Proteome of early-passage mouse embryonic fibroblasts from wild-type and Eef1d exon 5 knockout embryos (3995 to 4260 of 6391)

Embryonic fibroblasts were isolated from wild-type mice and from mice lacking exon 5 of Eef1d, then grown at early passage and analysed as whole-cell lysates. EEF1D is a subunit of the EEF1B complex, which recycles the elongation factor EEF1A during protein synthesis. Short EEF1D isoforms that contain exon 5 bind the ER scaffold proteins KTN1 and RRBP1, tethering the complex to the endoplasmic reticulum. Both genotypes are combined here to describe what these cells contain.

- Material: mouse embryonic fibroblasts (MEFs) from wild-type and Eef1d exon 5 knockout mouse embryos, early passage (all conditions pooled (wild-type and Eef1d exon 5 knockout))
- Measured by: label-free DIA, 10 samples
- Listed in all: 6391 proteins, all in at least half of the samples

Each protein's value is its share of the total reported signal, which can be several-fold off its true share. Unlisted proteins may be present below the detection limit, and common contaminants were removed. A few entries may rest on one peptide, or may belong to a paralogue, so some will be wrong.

rank	gene name	amount (ppm)	found in
3995	P3h3	25	10/10
3996	Myo3b	25	10/10
3997	Gpd1l	25	10/10
3998	Tango6	25	10/10
3999	Tmem131	25	10/10
4000	Kpna4	25	10/10
4001	Ntan1	25	10/10
4002	Bst2	25	10/10
4003	Eps8l2	25	10/10
4004	Fam120c	24	10/10
4005	Pdlim2	24	10/10
4006	Dnajb6	24	10/10
4007	Arhgef18	24	10/10
4008	Rpp40	24	10/10
4009	Rnf25	24	10/10
4010	Pold3	24	10/10
4011	Gnpda2	24	10/10
4012	Comtd1	24	10/10
4013	Nelfb	24	10/10
4014	Fam83h	24	6/10
4015	Dph5	24	10/10
4016	Dusp3	24	10/10
4017	Alg11	24	10/10
4018	Lsm5	24	10/10
4019	Pus7l	24	10/10
4020	Rabep1	24	10/10
4021	Cdyl	24	10/10
4022	Nfatc4	24	10/10
4023	Nsmce3	24	10/10
4024	Hsd17b11	24	10/10
4025	Rbm15	24	10/10
4026	Acyp2	24	10/10
4027	Coq7	24	10/10
4028	Aasdhppt	24	10/10
4029	Rpusd4	24	10/10
4030	Haus5	24	10/10
4031	Aga	24	10/10
4032	Gramd4	24	10/10
4033	Fzd7	24	10/10
4034	Kat7	24	10/10
4035	Gpc6	24	10/10
4036	Coch	24	10/10
4037	Leng1	24	10/10
4038	Slc49a4	24	9/10
4039	Trmt10a	24	10/10
4040	Itm2a	24	9/10
4041	Kdm1a	24	10/10
4042	Dicer1	24	10/10
4043	Pogz	24	10/10
4044	Tnfrsf10b	24	10/10
4045	Agpat2	24	10/10
4046	Rab24	24	10/10
4047	Timm29	24	10/10
4048	Ten1	24	10/10
4049	Ankrd40	24	10/10
4050	Armh3	24	10/10
4051	Stx8	24	10/10
4052	Smad5	24	10/10
4053	Pym1	24	10/10
4054	Tent2	24	10/10
4055	Heatr5b	24	10/10
4056	Nsun5	24	10/10
4057	Cnot6l	24	10/10
4058	Lpgat1	24	10/10
4059	Chmp5	24	10/10
4060	Atpaf1	24	10/10
4061	Igfbp7	24	10/10
4062	B3galt6	24	10/10
4063	Brd8	24	10/10
4064	Taf5l	24	10/10
4065	Mars2	24	10/10
4066	Mrpl46	24	10/10
4067	Cpsf4	24	10/10
4068	Trim35	24	10/10
4069	Ptprf	24	10/10
4070	Ephb3	24	10/10
4071	Cog1	23	10/10
4072	Pggt1b	23	10/10
4073	Cpne2	23	10/10
4074	Tgfbr2	23	10/10
4075	Elp6	23	10/10
4076	Dph1	23	10/10
4077	Limch1	23	10/10
4078	Smcr8	23	10/10
4079	Mfn2	23	10/10
4080	Virma	23	10/10
4081	Sacs	23	10/10
4082	Pnpla6	23	10/10
4083	Tbpl1	23	10/10
4084	Coro7	23	10/10
4085	Csnk1g1	23	10/10
4086	Rhob	23	10/10
4087	Ngly1	23	10/10
4088	Tspan6	23	10/10
4089	Stam	23	10/10
4090	Ttc27	23	10/10
4091	Plau	23	10/10
4092	Frs2	23	10/10
4093	Trip6	23	10/10
4094	Lsm2	23	10/10
4095	Dnajc19	23	10/10
4096	Cxxc1	23	10/10
4097	Chd1	23	10/10
4098	Mkln1	23	10/10
4099	Rdh10	23	10/10
4100	Dyrk1a	23	10/10
4101	Naxe	23	10/10
4102	Flrt3	23	10/10
4103	B2m	23	10/10
4104	Grk6	23	10/10
4105	Vamp4	23	10/10
4106	Cenph	23	10/10
4107	Stat5b	23	10/10
4108	Elovl1	23	10/10
4109	Pold2	23	10/10
4110	Samd4b	23	10/10
4111	Anpep	23	10/10
4112	Mrpl55	23	10/10
4113	Rp2	23	10/10
4114	Cdca8	23	10/10
4115	Tanc1	23	10/10
4116	Minpp1	23	10/10
4117	Pla2g15	23	10/10
4118	Tbc1d5	23	10/10
4119	Mtmr6	23	10/10
4120	Emilin2	23	10/10
4121	Camsap1	23	10/10
4122	Npr3	23	10/10
4123	Anapc10	23	10/10
4124	Zmiz1	23	10/10
4125	Lman2l	23	10/10
4126	Ppp1r21	23	10/10
4127	Klhdc2	23	10/10
4128	Prss23	23	10/10
4129	Smg1	23	10/10
4130	Ppcs	23	10/10
4131	Lsp1	23	10/10
4132	Ints9	23	10/10
4133	Foxk1	23	10/10
4134	Mtmr3	23	10/10
4135	Htt	23	10/10
4136	Tjap1	23	10/10
4137	Haus7	23	10/10
4138	Igsf8	23	10/10
4139	Chek1	23	10/10
4140	Wac	23	10/10
4141	Stambpl1	23	10/10
4142	Sdf4	23	10/10
4143	Mtr	23	10/10
4144	Tsc22d4	23	10/10
4145	Bloc1s4	23	10/10
4146	Iah1	22	10/10
4147	Pacc1	22	10/10
4148	Ror2	22	10/10
4149	Fbxo3	22	10/10
4150	Bad	22	10/10
4151	Cd2bp2	22	10/10
4152	Arhgap29	22	10/10
4153	Thbd	22	10/10
4154	Prpsap2	22	10/10
4155	Paat	22	10/10
4156	Mrm3	22	10/10
4157	Agfg2	22	10/10
4158	Klhl26	22	10/10
4159	Pdcd2l	22	9/10
4160	Slc25a51	22	10/10
4161	Sdhaf4	22	10/10
4162	Eml2	22	10/10
4163	Scoc	22	10/10
4164	Rex1bd	22	10/10
4165	Ahr	22	10/10
4166	Tcaf1	22	10/10
4167	Slc27a3	22	10/10
4168	Dgcr8	22	10/10
4169	Elavl2	22	10/10
4170	Rilpl1	22	10/10
4171	Sts	22	10/10
4172	Clpp	22	10/10
4173	Selenbp2	22	6/10
4174	Ccdc90b	22	10/10
4175	Dnajc1	22	10/10
4176	Cacna2d1	22	10/10
4177	Mis12	22	10/10
4178	Bcl2l13	22	10/10
4179	Rpap1	22	10/10
4180	Herc2	22	10/10
4181	Kri1	22	10/10
4182	Mindy1	22	10/10
4183	Stk10	22	10/10
4184	Ephb4	22	10/10
4185	Tvp23b	22	10/10
4186	Dnajc21	22	10/10
4187	Dda1	22	10/10
4188	Gpatch11	22	10/10
4189	Ptges2	22	10/10
4190	Fbxo4	22	10/10
4191	Pi4k2b	22	10/10
4192	Ap1s1	22	9/10
4193	Man2c1	22	10/10
4194	Agpat3	22	10/10
4195	Nsmaf	22	10/10
4196	Glmn	22	10/10
4197	Akt1s1	22	10/10
4198	Ncapg2	22	10/10
4199	Tpp1	22	10/10
4200	Fam118b	22	10/10
4201	Lats1	22	10/10
4202	Mmab	22	10/10
4203	Tmem192	22	9/10
4204	Naa40	22	10/10
4205	Fam136a	22	10/10
4206	Efr3a	22	10/10
4207	Bap18	22	10/10
4208	Cisd2	22	10/10
4209	Trabd	22	10/10
4210	Chka	22	10/10
4211	Prr11	22	10/10
4212	Taok3	22	10/10
4213	Ndufa8	22	10/10
4214	Gpr176	22	10/10
4215	Gpr107	22	10/10
4216	Polr2i	22	10/10
4217	Trappc4	21	10/10
4218	Mtpn	21	10/10
4219	Rhog	21	10/10
4220	Golga4	21	10/10
4221	Rgs19	21	10/10
4222	Inpp1	21	10/10
4223	Cnot8	21	10/10
4224	Eif2ak4	21	10/10
4225	Top3b	21	10/10
4226	Pptc7	21	10/10
4227	Wdr7	21	10/10
4228	Dnttip1	21	10/10
4229	Bmp2k	21	10/10
4230	L1cam	21	10/10
4231	Renbp	21	10/10
4232	Spg7	21	10/10
4233	Washc1	21	10/10
4234	Frmd4a	21	10/10
4235	Bloc1s1	21	10/10
4236	Tst	21	10/10
4237	Npepl1	21	10/10
4238	Extl2	21	10/10
4239	Ccnk	21	10/10
4240	Rasa4	21	10/10
4241	Tyw5	21	10/10
4242	Cep43	21	10/10
4243	Dus2	21	10/10
4244	Akap9	21	10/10
4245	Ska2	21	10/10
4246	Igsf10	21	10/10
4247	Tars3	21	10/10
4248	Mrps31	21	10/10
4249	Nelfe	21	10/10
4250	Chtf18	21	10/10
4251	Lrp8	21	9/10
4252	Cog2	21	10/10
4253	Naa16	21	10/10
4254	Pank3	21	9/10
4255	Gemin6	21	10/10
4256	Inpp5a	21	10/10
4257	Mcm3ap	21	10/10
4258	Atp6ap2	21	10/10
4259	Nsmce1	21	10/10
4260	Hsd17b7	21	10/10